## Candida albicans I-AAA protease (YME1)

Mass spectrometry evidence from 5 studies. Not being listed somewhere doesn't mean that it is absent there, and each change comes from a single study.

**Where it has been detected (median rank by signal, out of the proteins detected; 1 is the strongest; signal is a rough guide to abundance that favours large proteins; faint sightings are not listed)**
- cultured cells  rank 1600 of 3600 (3 studies, 1100 to 1900)
- bone marrow-derived macrophages (Mus musculus with Candida albicans)  rank 3700 of 9300 (1 study)

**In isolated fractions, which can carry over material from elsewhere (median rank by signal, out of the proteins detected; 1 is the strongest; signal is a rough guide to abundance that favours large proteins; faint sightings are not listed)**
- cultured cells, mitochondria  rank 190 of 2000 (1 study)